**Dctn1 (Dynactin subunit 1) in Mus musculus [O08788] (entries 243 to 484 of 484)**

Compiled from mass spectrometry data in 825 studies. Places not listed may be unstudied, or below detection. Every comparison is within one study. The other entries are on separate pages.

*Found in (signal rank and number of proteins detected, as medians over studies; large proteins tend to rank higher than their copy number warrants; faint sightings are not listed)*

• bone marrow inflammatory monocytes; no. 1600 of 6700 (1 study)
• skeletal muscle; no. 1100 of 3500 (14 studies, middle half 870 to 1300)
• femur; no. 1200 of 3700 (2 studies, 780 to 1600)
• pre-B cells; no. 1100 of 3000 (2 studies, 800 to 1400)
• muscle stem cells; no. 1500 of 5900 (2 studies, 1300 to 1700)
• orthotopic ovarian tumor; no. 600 of 930 (1 study)
• dentate gyrus granule cell layer; no. 1200 of 3700 (1 study)
• C2C12 myotubes; no. 1200 of 3700 (4 studies, 1100 to 2000)
• CD8+ T cells; no. 1600 of 6500 (14 studies, middle half 1200 to 2000)
• dentate gyrus; no. 1200 of 3800 (2 studies, 1200 to 1300)
• cardiomyocytes; no. 860 of 1800 (3 studies, 370 to 940)
• BV-2 cells; no. 1600 of 6000 (5 studies, 1000 to 1800)
• neural progenitor cells; no. 1400 of 4600 (2 studies, 450 to 2300)
• Paneth cells (Mus musculus with Salmonella enterica); no. 1400 of 4600 (1 study)
• intestinal villus; no. 660 of 1000 (1 study)
• cardiac outflow tract; no. 1600 of 6200 (1 study)
• cortical projection neurons; no. 780 of 1400 (1 study)
• pelvis; no. 1600 of 6100 (1 study)
• forearm bone; no. 1700 of 6400 (1 study)
• full-grown oocytes; no. 1200 of 3200 (2 studies, 910 to 1500)
• embryonic stem cells; no. 1500 of 5000 (23 studies, middle half 1300 to 2100)
• muscle-tendon junction; no. 1200 of 3400 (1 study)
• lymph node fibroblastic reticular cells; no. 1100 of 2800 (1 study)
• kidney (Mus musculus with Mouse kidney parvovirus); no. 970 of 2100 (1 study)
• late 2-cell embryo; no. 1500 of 5200 (2 studies, 1100 to 2000)
• MEF cells; no. 1500 of 5100 (1 study)
• aorta; no. 1400 of 4000 (4 studies, 710 to 1800)
• pancreatic cancer organoids; no. 1500 of 5100 (1 study)
• gastrocnemius muscle; no. 1300 of 3400 (5 studies, 1000 to 1500)
• flexor digitorum brevis muscle; no. 880 of 1700 (1 study)
• C2C12 myoblasts; no. 890 of 1700 (1 study)
• Paneth cells; no. 1500 of 4600 (1 study)
• thymus; no. 1900 of 7800 (3 studies, 900 to 2900)
• embryo; no. 1600 of 5400 (2 studies, 1000 to 2200)
• middle cerebral artery; no. 720 of 1100 (1 study)
• trachea; no. 790 of 1300 (1 study)
• pancreatic cancer cells; no. 1900 of 7100 (1 study)
• heart infarct border zone; no. 1200 of 2900 (1 study)
• ear dermis; no. 990 of 2000 (1 study)
• stomach; no. 2000 of 7700 (3 studies, 1300 to 2100)
• sperm; no. 1500 of 4600 (2 studies, 1400 to 1600)
• late 1-cell embryo; no. 1600 of 5200 (2 studies, 1100 to 2200)
• oocytes and preimplantation embryos; no. 1200 of 2600 (1 study)
• splenic red pulp macrophages; no. 1800 of 6400 (1 study)
• calvaria; no. 1500 of 4600 (1 study)
• oocytes; no. 1400 of 3600 (5 studies, 970 to 1900)
• neuroblastoma tumor; no. 2100 of 8200 (2 studies, 1200 to 3000)
• RIL-175 cells; no. 1000 of 1900 (1 study)
• tibialis anterior muscle; no. 1000 of 2000 (3 studies, 920 to 1400)
• pluripotent stem cells; no. 2000 of 7000 (1 study)
• granulosa cells; no. 1300 of 3200 (1 study)
• bone marrow-derived macrophages (Mus musculus with Mycobacterium avium); no. 1100 of 2100 (1 study)
• blood plasma; no. 1200 of 2400 (1 study)
• liver; no. 1700 of 5200 (70 studies, middle half 900 to 2400)
• cochlea; no. 860 of 1300 (1 study)
• 3T3-L1 adipocytes; no. 1300 of 3000 (1 study)
• liver-recruited macrophages; no. 1600 of 4600 (1 study)
• back skin dermis; no. 1000 of 1900 (1 study)
• γδT17 cells; no. 1900 of 6100 (1 study)
• Pfa1 embryonic fibroblasts; no. 1100 of 1900 (1 study)
• blastocyst; no. 1600 of 4400 (3 studies, 460 to 1900)
• Hoxb8-derived neutrophils; no. 1500 of 3900 (1 study)
• lung tumor-derived cells; no. 1000 of 1800 (1 study)
• intestinal epithelial cells; no. 2200 of 7300 (1 study)
• marginal zone B cells; no. 1800 of 4900 (1 study)
• splenic marginal zone B cells; no. 1800 of 4900 (1 study)
• RAW264.7 cells (Mus musculus with Streptococcus suis); no. 1400 of 2800 (1 study)
• pulmonary artery smooth muscle cells; no. 1200 of 2200 (1 study)
• colon absorptive progenitor cells; no. 1000 of 1600 (1 study)
• tendon; no. 1400 of 3000 (2 studies)
• Pfa1 cells; no. 1600 of 4100 (1 study)
• gastruloids; no. 1900 of 5000 (1 study)
• Hoxb8 progenitor cells; no. 1800 of 4800 (1 study)
• morula; no. 1700 of 4300 (2 studies, 1400 to 2100)
• type II pneumocytes; no. 1100 of 1600 (1 study)
• activated T cells; no. 1300 of 2300 (1 study)
• superior mesenteric artery; no. 1400 of 2400 (1 study)
• hepatocytes; no. 2300 of 6600 (3 studies, 1500 to 3900)
• pancreatic epithelial cells; no. 2000 of 5400 (1 study)
• synovial fluid; no. 1200 of 2000 (1 study)
• CT26 cells; no. 1300 of 2100 (1 study)
• cerebrospinal fluid; no. 1500 of 2800 (1 study)
• hematopoietic progenitor cells; no. 2400 of 6600 (1 study)
• BMA3.1A7 cells; no. 2200 of 5500 (1 study)
• Y1 cells; no. 1700 of 3400 (1 study)
• small intestine epithelium; no. 2000 of 4200 (2 studies, 1400 to 2600)
• fetal liver HSPCs; no. 1900 of 3800 (1 study)
• prostate; no. 1800 of 3100 (2 studies)
• J774A.1 cells; no. 2500 of 5900 (1 study)
• leukemia stem cells; no. 2500 of 6100 (2 studies, 2100 to 3000)
• primary hepatocytes; no. 2800 of 4900 (2 studies, 2500 to 3200)
• mammary xenograft tumor (Homo sapiens with Mus musculus); no. 5700 of 8300 (1 study)

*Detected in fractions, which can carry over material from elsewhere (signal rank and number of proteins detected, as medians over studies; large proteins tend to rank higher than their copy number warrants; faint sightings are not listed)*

• macrophages, ribosomes; no. 71 of 1400 (1 study)
• SCLC cells, extracellular vesicles; no. 110 of 2300 (1 study)
• primary myoblasts, cytoplasm; no. 150 of 3800 (1 study)
• spinal cord, insoluble fraction; no. 160 of 3800 (1 study)
• hippocampus, autophagic vesicles; no. 120 of 1800 (1 study)
• embryonic fibroblasts, chromatin gradient fraction 2; no. 120 of 1900 (1 study)
• MH-S cells, extracellular vesicles; no. 210 of 4300 (1 study)
• brain, membranes; no. 200 of 3900 (3 studies, 170 to 790)
• hippocampus, FACS-sorted mossy fiber synaptosomes; no. 190 of 2400 (1 study)
• neocortex, 80S ribosomes; no. 200 of 2200 (1 study)
• cerebral cortex, synaptoneurosomes; no. 330 of 5500 (2 studies, 210 to 450)
• brain, synaptic vesicles; no. 260 of 3100 (1 study)
• retina photoreceptor segments, photoreceptor segments; no. 260 of 3000 (1 study)
• heart, membranes; no. 340 of 4900 (1 study)
• pancreas, soluble fraction; no. 320 of 4000 (1 study)
• liver, post-nuclear supernatant; no. 330 of 3800 (1 study)
• brain, synaptoneurosomes; no. 390 of 4300 (1 study)
• dermal microvascular endothelial cells, extracellular vesicles; no. 340 of 3300 (1 study)
• gastrocnemius muscle, soluble fraction; no. 420 of 4300 (1 study)
• cortical neuron neurites, neurites; no. 440 of 4500 (1 study)
• synaptosomes; no. 370 of 3000 (1 study)
• brain, synaptosomes; no. 290 of 1800 (1 study)
• heart left ventricle, soluble fraction; no. 420 of 3800 (1 study)
• lung, nuclear extract; no. 590 of 7400 (1 study)
• skeletal muscle, cytosol; no. 270 of 1500 (1 study)
• striatum, synaptosomes; no. 620 of 7800 (1 study)
• cerebral cortex, synaptosomes; no. 570 of 6400 (2 studies, 180 to 960)
• hippocampus, synaptosomes; no. 520 of 4900 (4 studies, 190 to 1200)
• cortical cultures, culture medium (Mus musculus with Human alphaherpesvirus 1); no. 390 of 2600 (1 study)
• retina outer nuclear layer, outer nuclear layer; no. 440 of 3200 (1 study)
• embryonic fibroblasts, membranes; no. 490 of 3700 (1 study)
• C2C12 cells, cytoplasm; no. 680 of 6900 (1 study)
• astrocytes, culture medium; no. 480 of 3400 (1 study)
• cortical neurons, membranes; no. 360 of 1900 (1 study)
• neocortex, polysomes; no. 370 of 2000 (1 study)
• cortical neuron soma, soma; no. 650 of 5800 (1 study)
• brain, extracellular vesicles; no. 250 of 870 (1 study)
• testis, 80S ribosomes; no. 320 of 1400 (1 study)
• cortical cultures, culture medium; no. 430 of 2500 (1 study)
• J774 macrophages, light membranes; no. 480 of 3100 (1 study)
• C2C12 cells, nucleus; no. 680 of 5800 (1 study)
• hippocampus, cytosol; no. 820 of 7800 (1 study)
• brain, myelin; no. 370 of 1600 (1 study)
• cerebral cortex, cytosol; no. 890 of 8200 (1 study)
• brain, mitochondria; no. 520 of 2700 (2 studies, 430 to 600)
• retina, membranes; no. 510 of 2600 (2 studies, 320 to 700)
• heart, decellularized extracellular matrix; no. 530 of 2600 (1 study)
• brain and spinal cord, myelin; no. 700 of 4400 (1 study)
• cerebellum, synaptic membranes; no. 580 of 3000 (1 study)
• striatum synaptosomes, synaptosomes; no. 530 of 2500 (1 study)
• prefrontal cortex, synaptic membranes; no. 610 of 3100 (1 study)
• heart, mitochondria; no. 460 of 1700 (1 study)
• inferior colliculus, synaptosome-enriched P2 fraction; no. 770 of 4700 (1 study)
• T-cell blasts, T-cell immunological synaptosomes; no. 650 of 3300 (1 study)
• cerebral cortex, synaptic fraction; no. 470 of 1700 (1 study)
• intestinal organoids, mitochondria; no. 600 of 2700 (1 study)
• lung, soluble fraction; no. 510 of 1900 (1 study)
• kidney, nuclear extract; no. 1000 of 7200 (1 study)
• forebrain, integral membranes; no. 530 of 1900 (1 study)
• striatum, synaptic membranes; no. 630 of 2700 (2 studies, 620 to 640)
• lung, extracellular vesicles; no. 770 of 3600 (1 study)
• bone marrow, cytoplasm; no. 1100 of 7300 (1 study)
• epiblast stem cells, chromatin; no. 820 of 4000 (1 study)
• T-cell blasts, exosomes; no. 730 of 3100 (1 study)
• lung, insoluble fraction; no. 580 of 2000 (1 study)
• iKras PDAC cells, OOPS organic phase; no. 690 of 2800 (1 study)
• tail tendon, soluble fraction; no. 730 of 2600 (1 study)
• hippocampus, synaptic membranes; no. 770 of 2900 (1 study)
• 9091 pancreatic cancer cells, culture medium; no. 780 of 2700 (1 study)
• stem cells, chromatin; no. 1000 of 4600 (1 study)
• frontal cortex, synaptosomes; no. 880 of 3100 (1 study)
• gonadal white adipocytes, culture medium; no. 1300 of 6900 (1 study)
• embryonic stem cells, nucleus; no. 1100 of 4200 (3 studies, 630 to 1400)
• mesothelial cells, cytosol; no. 1100 of 4200 (1 study)
• GT1-7 cells, mitochondria; no. 1000 of 3400 (1 study)
• brown adipose tissue, mitochondria; no. 1100 of 4300 (1 study)
• early differentiated embryonic stem cells, chromatin; no. 1100 of 4200 (1 study)
• small intestinal epithelial cells, membranes; no. 1400 of 6400 (1 study)
• liver, nuclear extract; no. 1400 of 6500 (1 study)
• liver, cytoplasm; no. 1600 of 6600 (1 study)
• pluripotent stem cells, chromatin; no. 1500 of 5600 (1 study)
• embryonic stem cells, chromatin; no. 2100 of 7900 (1 study)
• bone marrow, membranes; no. 2300 of 8500 (1 study)

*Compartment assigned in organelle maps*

• cytosol; RAW264.7 cells
• actin-binding proteins; cortical neurons

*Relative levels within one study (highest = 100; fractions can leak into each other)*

• brain 100, kidney 49, liver 37
• thymus 100, spleen 77, lung 75, kidney 16
• cultured microglia 100, BV-2 cells 52, microglia 45
• brain 100, kidney 51, liver 36
• brain 100, lung 64, stomach 43, gonadal adipose tissue 43, down to liver 23
• fractions of 4T1 cells: large extracellular vesicles 100, 2800 g pellet 99, blebbisomes 63, small extracellular vesicles 47, down to motile vesicles 24

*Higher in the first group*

• Compound 27 Elovl1 inhibitor (7 days) vs vehicle — membrane fraction of bone marrow cells from INR leukemic mice co-cultured with bone marrow endothelial cells — 1.5x (n=3)
• wild-type LSD1 rescue vs Lsd1 knockout — mouse CCE embryonic stem cells — 1.4x (n=4)
• 120 h vs 0 h — mouse embryonic stem cell-derived gastruloids — 1.5x (n=3)
• medium from Atg7 knockout adipocytes vs medium from wild type adipocytes, both on high-fat diet — medium conditioned for 24 h by gonadal white adipose tissue adipocytes from high-fat-diet-fed mice — 1.6x (n=4)
• ethanol vs untreated, in wild-type cells — mouse kidney medullary (KM) cells — 1.7x (n=3)
• hepatocyte Tsc1 knockout with RagA GTP vs wild type — livers of adult female mice after 24 h fasting — 1.3x (n=4)
• hepatocyte-specific Atg7 knockout vs control — cytoplasmic fraction of livers from 3-month-old C57BL/6 mice — 2.2x
• hepatocyte Atg7 knockout with p62 S351A vs control — cytoplasmic fraction of livers from 3-month-old C57BL/6 mice — 1.7x
• lorlatinib vs DMSO — mouse lung tumor-derived cells expressing Eml4-Alk variant 3 — 2.8x (n=4)

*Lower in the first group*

• low-quality vs standard-quality feeder layer, medium at 6 h — conditioned medium of lethally irradiated mouse 3T3-J2 fibroblast feeder cells — 2.9x (n=3)
• low-quality vs standard-quality feeder layer, medium at 16 h — conditioned medium of lethally irradiated mouse 3T3-J2 fibroblast feeder cells — 4.2x (n=3)
• angiotensin II infusion vs saline — aorta segments of adult male Apoe-/- mice — 2.8x (n=48)
• LPS + IL-4 stimulation vs naive — primary B cells from mouse lymph nodes, activated in culture — 1.7x (n=3)
• activated vs naive — primary B cells from mouse lymph nodes — 1.6x (n=3)
• blastocyst vs full-grown oocyte — blastocysts from C57BL/6J female x PWK/PhJ male mice, cultured in vitro from 8-cell embryos vs full-grown oocytes of C57BL/6J female mice — 3.2x (n=2)
• CD3/CD28 stimulation for 48 h vs not stimulated, Foxk1 knockout — CD8+ T cells from wild-type mice — 1.6x (n=4)
• CYLD-deficient vs wild-type, day 4 of reprogramming — mouse embryonic fibroblasts and early iPSC colonies during reprogramming with Yamanaka factors — 1.7x (n=3)
• day 3 vs day 0 of reprogramming, CYLD-deficient — mouse embryonic fibroblasts and early iPSC colonies during reprogramming with Yamanaka factors — 1.5x (n=3)
• Lsd1 knockout vs wild type — mouse CCE embryonic stem cells — 1.4x (n=4)
• 8 weeks high-fat diet vs 8 weeks regular chow — epididymal visceral white adipose tissue of mice — 1.8x (n=5)
• wild-type Citrobacter rodentium infection vs uninfected — intestinal epithelial cells isolated from the colon of mice — 1.3x (n=2)
• Apc/Smad4 intestinal cancer cachexia vs wild-type littermates, females — liver of C57BL/6N-background mice — 1.4x (n=2)
• p62 T352A knock-in vs p62 wild type, both with hepatocyte Atg7 knockout — cytoplasmic fraction of livers from 3-month-old C57BL/6 mice — 1.8x
• osmotic stress (sucrose 450 mosm/L, 24 h) vs control medium, both mock transfected — mouse embryonic fibroblast (MEF) cells — 1.7x (n=5)
• osmotic stress (sucrose 450 mosm/L, 24 h) vs control medium, both Bpgm knockdown — mouse embryonic fibroblast (MEF) cells — 1.7x (n=5)
• valinomycin with oleic acid vs valinomycin alone — mouse NIH-3T3 fibroblasts — 2x (n=3)

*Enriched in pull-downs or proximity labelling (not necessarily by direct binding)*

• Twinkle-K320E-APEX2 vs empty vector — APEX2 proximity-labelling streptavidin pull-downs from mouse C2C12 myoblasts — quantified only in K320E-APEX2 (n=3)
• AP-2 alpha immunoprecipitation vs control IgG immunoprecipitation — anti-AP-2 alpha and control IgG immunoprecipitates from cerebellum of 8-week-old wild-type mice — quantified only in AP-2 alpha IP (n=4)
• R3 peptide pull-down vs A3 control peptide pull-down — pull-downs with biotinylated peptides from sciatic nerve axoplasm of mice — 48x (n=3)
• R4 peptide pull-down vs N4 control peptide pull-down — pull-downs with biotinylated peptides from sciatic nerve axoplasm of mice — 7.6x (n=3)
• anti-gamma-sarcoglycan IP vs non-specific IgG IP, in Sgcg-null muscle — immunoprecipitates from RIPA1-buffer extracts of sarcolemma-enriched membranes of mouse gastrocnemius muscle — quantified only in Sgcg-null anti-Sgcg (n=3)
• inceptor antibody IP vs isotype control IP — anti-inceptor immunoprecipitates from testis of adult wild-type mice vs anti-IgG isotype control immunoprecipitates from testis of adult wild-type mice — 10x (n=6)

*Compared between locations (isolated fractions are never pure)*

• MoVes vs small EVs — extracellular vesicles from mouse 4T1 breast cancer cells — 1.8x lower (n=3)
• MoVes vs large EVs — extracellular vesicles from mouse 4T1 breast cancer cells — 4.9x lower (n=3)
• brain capillary fraction vs whole brain lysate — Mus musculus — 2.5x lower (n=4)
• isolated brain endothelial cells vs full brain tissue — Mus musculus — 2x lower (n=4)
• GFP-positive interneurons vs GFP-negative cells, both sham — Mus musculus — 2x higher (n=6)
• heart vs skeletal muscle — Mus musculus — 1.9x lower (n=4)
• kidney vs brain — Mus musculus — 2.1x lower (n=2)
• kidney vs brain — Mus musculus — 2x lower (n=2)
• kidney vs liver, ZT4 — Mus musculus nuclear extract — 1.6x higher (n=3)
• kidney vs liver, ZT7 — Mus musculus nuclear extract — 2x higher (n=3)
• kidney vs liver, ZT10 — Mus musculus nuclear extract — 1.8x higher (n=3)
• liver vs kidney — Mus musculus — 1.4x higher (n=4)
• liver vs brain — Mus musculus — 2.7x lower (n=2)
• liver vs brain — Mus musculus — 2.8x lower (n=2)
• lung vs kidney — Mus musculus — 4x higher (n=3)
• lung vs liver — Mus musculus membranes — 12x higher (n=3)
• lung vs liver, ZT7 — Mus musculus nuclear extract — 2.6x higher (n=3)
• lung vs liver, ZT10 — Mus musculus nuclear extract — 3.2x higher (n=3)
• sorted mast cells vs total peritoneal exudate cells — Mus musculus — 1.8x higher (n=6)
• outer nuclear layer vs photoreceptor segments, in control mice — Mus musculus — 2x lower (n=6)
• epithelial cell-enriched fraction vs whole jejunum tissue — Mus musculus — 2.4x lower (n=9)
• TIS vs parental cell lysate — Mus musculus T-cell blasts — 2.1x lower (n=3)
• exosomes vs parental cell lysate — Mus musculus T-cell blasts — 1.6x higher (n=3)
• TIS vs parental cell lysate — Mus musculus T-cell blasts — 1.9x higher (n=3)

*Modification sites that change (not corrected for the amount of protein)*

• S320 phosphorylation (O08788): TrkC D240A;D242A knock-in vs wild type — cortex of 4-6 week-old mice — 1.5x lower (n=4)
• S382 phosphorylation (O08788): pilocarpine-induced status epilepticus vs mock treatment, both 4 h after, diazepam given to both — hippocampus of adult male C57BL/6N mice — 1.4x higher (n=4)
• S382 phosphorylation (O08788): pilocarpine-induced status epilepticus vs mock treatment, both 24 h after, diazepam given to both — hippocampus of adult male C57BL/6N mice — 1.5x higher (n=4)